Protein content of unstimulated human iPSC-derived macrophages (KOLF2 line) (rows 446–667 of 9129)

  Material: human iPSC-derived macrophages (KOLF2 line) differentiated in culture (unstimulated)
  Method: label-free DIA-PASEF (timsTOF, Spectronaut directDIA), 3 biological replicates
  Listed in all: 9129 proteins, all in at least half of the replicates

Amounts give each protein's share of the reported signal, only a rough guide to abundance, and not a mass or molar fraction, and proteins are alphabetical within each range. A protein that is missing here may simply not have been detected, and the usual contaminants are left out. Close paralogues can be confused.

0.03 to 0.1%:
  AARS1 Alanine--tRNA ligase, cytoplasmic
  ABI3 ABI gene family member 3
  ACAA1 3-ketoacyl-CoA thiolase, peroxisomal
  ACP1 Low molecular weight phosphotyrosine protein phosphatase
  ACSL1 Long-chain-fatty-acid--CoA ligase 1
  ACTR3B Actin-related protein 3B
  AHCY Adenosylhomocysteinase
  ALDH7A1 Alpha-aminoadipic semialdehyde dehydrogenase
  ALOX5AP Arachidonate 5-lipoxygenase-activating protein
  ANXA11 Annexin A11
  ANXA4 Annexin A4
  AP1M1 AP-1 complex subunit mu-1
  AP2M1 AP-2 complex subunit mu
  APRT Adenine phosphoribosyltransferase
  ARCN1 Coatomer subunit delta
  ARHGAP1 Rho GTPase-activating protein 1
  ARHGAP18 Rho GTPase-activating protein 18
  ARL8B ADP-ribosylation factor-like protein 8B
  ARPC1B Actin-related protein 2/3 complex subunit 1B
  ARRB1 Beta-arrestin-1
  ARSB Arylsulfatase B
  ATP5PB ATP synthase peripheral stalk subunit b, mitochondrial
  ATP5PF ATP synthase peripheral stalk subunit F6, mitochondrial
  ATP6V0A1 V-type proton ATPase 116 kDa subunit a 1
  ATP6V1B1 V-type proton ATPase subunit B, kidney isoform
  ATP6V1C1 V-type proton ATPase subunit C 1
  BLVRA Biliverdin reductase A
  BLVRB Flavin reductase (NADPH)
  C1QBP Complement component 1 Q subcomponent-binding protein, mitochondrial
  CAND1 Cullin-associated NEDD8-dissociated protein 1
  CASP1 Caspase-1
  CBR1 Carbonyl reductase [NADPH] 1
  CCDC47 PAT complex subunit CCDC47
  CCT2 T-complex protein 1 subunit beta
  CCT7 T-complex protein 1 subunit eta
  CD163 Scavenger receptor cysteine-rich type 1 protein M130
  CNPY2 Protein canopy homolog 2
  COPA Coatomer subunit alpha
  COX6C Cytochrome c oxidase subunit 6C
  CSK Tyrosine-protein kinase CSK
  CTSA Lysosomal protective protein
  CYCS Cytochrome c
  DAB2 Disabled homolog 2
  DAD1 Dolichyl-diphosphooligosaccharide--protein glycosyltransferase subunit DAD1
  DBI Acyl-CoA-binding protein
  DHRS7 Dehydrogenase/reductase SDR family member 7
  DHX9 ATP-dependent RNA helicase A
  DPP7 Dipeptidyl peptidase 2
  EEF1G Elongation factor 1-gamma
  EFTUD2 116 kDa U5 small nuclear ribonucleoprotein component
  EHD4 EH domain-containing protein 4
  EIF3A Eukaryotic translation initiation factor 3 subunit A
  EPRS1 Bifunctional glutamate/proline--tRNA ligase
  ERLIN2 Erlin-2
  ERP44 Endoplasmic reticulum resident protein 44
  ESD S-formylglutathione hydrolase
  ESYT1 Extended synaptotagmin-1
  FABP5 Fatty acid-binding protein 5
  FAH Fumarylacetoacetase
  FASN Fatty acid synthase
  FCER1G High affinity immunoglobulin epsilon receptor subunit gamma
  FCGRT IgG receptor FcRn large subunit p51
  FKBP2 Peptidyl-prolyl cis-trans isomerase FKBP2
  FMNL1 Formin-like protein 1
  G6PD Glucose-6-phosphate 1-dehydrogenase
  GBA1 Lysosomal acid glucosylceramidase
  GCA Grancalcin
  GGH Gamma-glutamyl hydrolase
  GLO1 Lactoylglutathione lyase
  GLRX Glutaredoxin-1
  GMFB Glia maturation factor beta
  GNAI3 Guanine nucleotide-binding protein G(i) subunit alpha-3
  GRN Progranulin
  GUSB Beta-glucuronidase
  H3-7 Histone H3-7
  H3C15 Histone H3.2
  HCK Tyrosine-protein kinase HCK
  HDLBP Vigilin
  HIBADH 3-hydroxyisobutyrate dehydrogenase, mitochondrial
  HNMT Histamine N-methyltransferase
  HPGDS Hematopoietic prostaglandin D synthase
  HSP90AB2P Putative heat shock protein HSP 90-beta 2
  HSPA4 Heat shock 70 kDa protein 4
  IGF2BP1 Insulin-like growth factor 2 mRNA-binding protein 1
  ILVBL 2-hydroxyacyl-CoA lyase 2
  KGD4 Alpha-ketoglutarate dehydrogenase component 4
  KIF5B Kinesin-1 heavy chain
  KPNB1 Importin subunit beta-1
  KRT18 Keratin, type I cytoskeletal 18
  KRT8 Keratin, type II cytoskeletal 8
  KYNU Kynureninase
  LAMTOR2 Ragulator complex protein LAMTOR2
  LAMTOR3 Ragulator complex protein LAMTOR3
  LAPTM5 Lysosomal-associated transmembrane protein 5
  LASP1 LIM and SH3 domain protein 1
  LMNB1 Lamin-B1
  LMNB2 Lamin-B2
  LONP1 Lon protease homolog, mitochondrial
  LTA4H Leukotriene A-4 hydrolase
  MAPRE1 Microtubule-associated protein RP/EB family member 1
  MORC2 ATPase MORC2
  MPI Mannose-6-phosphate isomerase
  MTAP S-methyl-5'-thioadenosine phosphorylase
  MTHFD1 C-1-tetrahydrofolate synthase, cytoplasmic
  MX1 Interferon-induced GTP-binding protein Mx1
  NACA Nascent polypeptide-associated complex subunit alpha, muscle-specific form
  NAGA Alpha-N-acetylgalactosaminidase
  NAGLU Alpha-N-acetylglucosaminidase
  NAPA Alpha-soluble NSF attachment protein
  NARS1 Asparagine--tRNA ligase, cytoplasmic
  NDUFA12 NADH dehydrogenase [ubiquinone] 1 alpha subcomplex subunit 12
  NDUFA8 NADH dehydrogenase [ubiquinone] 1 alpha subcomplex subunit 8
  NDUFS1 NADH-ubiquinone oxidoreductase 75 kDa subunit, mitochondrial
  NDUFS3 NADH dehydrogenase [ubiquinone] iron-sulfur protein 3, mitochondrial
  NECAP2 Adaptin ear-binding coat-associated protein 2
  NOMO2 BOS complex subunit NOMO2
  NSF Vesicle-fusing ATPase
  PAK1 Serine/threonine-protein kinase PAK 1
  PARG Poly(ADP-ribose) glycohydrolase
  PARP1 Poly [ADP-ribose] polymerase 1
  PC Pyruvate carboxylase, mitochondrial
  PDCD6IP Programmed cell death 6-interacting protein
  PDHA1 Pyruvate dehydrogenase E1 component subunit alpha, somatic form, mitochondrial
  PFKL ATP-dependent 6-phosphofructokinase, liver type
  PHPT1 14 kDa phosphohistidine phosphatase
  PLD3 5'-3' exonuclease PLD3
  PLIN3 Perilipin-3
  PLOD2 Procollagen-lysine,2-oxoglutarate 5-dioxygenase 2
  PNP Purine nucleoside phosphorylase
  POTEJ POTE ankyrin domain family member J
  PPIF Peptidyl-prolyl cis-trans isomerase F, mitochondrial
  PPP2CA Serine/threonine-protein phosphatase 2A catalytic subunit alpha isoform
  PRCP Lysosomal Pro-X carboxypeptidase
  PRDX3 Thioredoxin-dependent peroxide reductase, mitochondrial
  PRKDC DNA-dependent protein kinase catalytic subunit
  PSMA5 Proteasome subunit alpha type-5
  PSMB2 Proteasome subunit beta type-2
  PSMC1 26S proteasome regulatory subunit 4
  PSMC2 26S proteasome regulatory subunit 7
  PSMD11 26S proteasome non-ATPase regulatory subunit 11
  PSMD12 26S proteasome non-ATPase regulatory subunit 12
  PSMD2 26S proteasome non-ATPase regulatory subunit 2
  PSMD8 26S proteasome non-ATPase regulatory subunit 8
  PTGES3 Prostaglandin E synthase 3
  PTPRC Receptor-type tyrosine-protein phosphatase C
  PTTG1IP Pituitary tumor-transforming gene 1 protein-interacting protein
  PUF60 Poly(U)-binding-splicing factor PUF60
  PYCARD Apoptosis-associated speck-like protein containing a CARD
  PYGB Glycogen phosphorylase, brain form
  QPRT Nicotinate-nucleotide pyrophosphorylase [carboxylating]
  RAB11A Ras-related protein Rab-11A
  RAB29 Ras-related protein Rab-7L1
  RAB32 Ras-related protein Rab-32
  RAC2 Ras-related C3 botulinum toxin substrate 2
  RAD23A UV excision repair protein RAD23 homolog A
  RAP1B Ras-related protein Rap-1b
  RBM3 RNA-binding protein 3
  RNASET2 Ribonuclease T2
  RNPEP Aminopeptidase B
  RPL18A Large ribosomal subunit protein eL20
  RPL21 Large ribosomal subunit protein eL21
  RPL27 Large ribosomal subunit protein eL27
  RPL27A Large ribosomal subunit protein uL15
  RPL3 Large ribosomal subunit protein uL3
  RPL5 Large ribosomal subunit protein uL18
  RPL7 Large ribosomal subunit protein uL30
  RPL7A Large ribosomal subunit protein eL8
  RPL9 Large ribosomal subunit protein uL6
  RPLP0 Large ribosomal subunit protein uL10
  RPLP1 Large ribosomal subunit protein P1
  RPRD1B Regulation of nuclear pre-mRNA domain-containing protein 1B
  RPS10 Small ribosomal subunit protein eS10
  RPS11 Small ribosomal subunit protein uS17
  RPS13 Small ribosomal subunit protein uS15
  RPS25 Small ribosomal subunit protein eS25
  RPS9 Small ribosomal subunit protein uS4
  RRBP1 Ribosome-binding protein 1
  S100A10 Protein S100-A10
  SCAMP3 Secretory carrier-associated membrane protein 3
  SCARB2 Lysosome membrane protein 2
  SCCPDH Saccharopine dehydrogenase-like oxidoreductase
  SCP2 Sterol carrier protein 2
  SDHA Succinate dehydrogenase [ubiquinone] flavoprotein subunit, mitochondrial
  SEC13 Protein SEC13 homolog
  SEC23A Protein transport protein Sec23A
  SEC61A1 Protein transport protein Sec61 subunit alpha isoform 1
  SEC61G Protein transport protein Sec61 subunit gamma
  SEPTIN2 Septin-2
  SEPTIN7 Septin-7
  SEPTIN9 Septin-9
  SF3B1 Splicing factor 3B subunit 1
  SH3BGRL Adapter SH3BGRL
  SLC12A9 Solute carrier family 12 member 9
  SLIRP SRA stem-loop-interacting RNA-binding protein, mitochondrial
  SMS Spermine synthase
  SNX6 Sorting nexin-6
  SPPL2A Signal peptide peptidase-like 2A
  SRSF10 Serine/arginine-rich splicing factor 10
  SRSF7 Serine/arginine-rich splicing factor 7
  SSR1 Translocon-associated protein subunit alpha
  SSR4 Translocon-associated protein subunit delta
  STAT1 Signal transducer and activator of transcription 1-alpha/beta
  TGM2 Protein-glutamine gamma-glutamyltransferase 2
  TIMM13 Mitochondrial import inner membrane translocase subunit Tim13
  TLR2 Toll-like receptor 2
  TM9SF2 Transmembrane 9 superfamily member 2
  TMED10 Transmembrane emp24 domain-containing protein 10
  TOM1 Target of Myb1 membrane trafficking protein
  TOP1 DNA topoisomerase 1
  TPM3 Tropomyosin alpha-3 chain
  TPM4 Tropomyosin alpha-4 chain
  TPP2 Tripeptidyl-peptidase 2
  TRAP1 Heat shock protein 75 kDa, mitochondrial
  TTYH3 Protein tweety homolog 3
  TUBA1C Tubulin alpha-1C chain
  TUBB6 Tubulin beta-6 chain
  TXNDC17 Thioredoxin domain-containing protein 17
  UBE2L3 Ubiquitin-conjugating enzyme E2 L3
  UBE2N Ubiquitin-conjugating enzyme E2 N
  VCL Vinculin
  VPS13C Intermembrane lipid transfer protein VPS13C
  YES1 Tyrosine-protein kinase Yes